**ABC transporter B family member 28 (ABCB28) in Arabidopsis thaliana**

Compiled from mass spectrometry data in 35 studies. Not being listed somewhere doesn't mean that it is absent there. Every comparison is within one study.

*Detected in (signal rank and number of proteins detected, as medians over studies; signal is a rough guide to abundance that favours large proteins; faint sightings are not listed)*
- seed	no. 1800 of 7800 (1 study)
- leaf	no. 1100 of 2900 (6 studies, 870 to 1300)
- shoot	no. 1700 of 4400 (5 studies, 730 to 2900)
- seedling	no. 1700 of 4300 (13 studies, middle half 1500 to 2100)
- rosette	no. 1900 of 4600 (2 studies, 1500 to 2300)
- seedling (Arabidopsis thaliana with Actinacidiphila cocklensis)	no. 1500 of 2400 (1 study)
- seedling (Arabidopsis thaliana with Actinacidiphila bryophytorum)	no. 1500 of 2400 (1 study)
- whole plant	no. 2400 of 4800 (4 studies, 820 to 7200)
- root	no. 3500 of 6600 (3 studies, 1400 to 5400)

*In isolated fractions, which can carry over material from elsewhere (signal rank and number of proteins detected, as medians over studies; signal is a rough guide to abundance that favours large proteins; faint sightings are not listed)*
- leaf, thylakoid BN-PAGE band 1	no. 110 of 460 (1 study)
- seed, polysomes	no. 530 of 5300 (1 study)
- leaf, membranes	no. 370 of 1500 (1 study)
- leaf, chloroplasts	no. 400 of 1400 (1 study)
- seed, monosomes	no. 1800 of 6300 (1 study)

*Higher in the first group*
- iron deficiency vs control, in rosette leaves of hydroponically grown Arabidopsis thaliana Col-0 plants: 1.9× (n=4)
- 72 h white light vs 0 h (etiolated), in whole seedlings of Arabidopsis thaliana Col-0 grown 3 days in the dark: 3.4× (n=3)
- 96 h white light vs 0 h (etiolated), in whole seedlings of Arabidopsis thaliana Col-0 grown 3 days in the dark: 3.1× (n=3)

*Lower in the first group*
- gun1-101 clpc1 double mutant (20 days) vs wild type (11 days), in seedlings of Arabidopsis thaliana Col-0: 2.7× (n=3)
- lincomycin vs untreated, in Col-0, in 6-day-old Arabidopsis thaliana Col-0 seedlings: 4.8× (n=3)
- nitrogen starvation vs control with nitrogen, in Arabidopsis thaliana Col-0 plants: 1.5× (n=4)
- nitrogen starvation vs control with nitrogen, in atg5 knockout, in Arabidopsis thaliana plants: 2.6× (n=4)
- carbon starvation vs control with carbon, in atg7 knockout, in Arabidopsis thaliana plants: 3.5× (n=4)
- nitrogen starvation vs control with nitrogen, in atg7 knockout, in Arabidopsis thaliana plants: 2.5× (n=4)
- nitrogen starvation vs control with nitrogen, in atg8 nine-gene mutant, in Arabidopsis thaliana plants: 2.1× (n=4)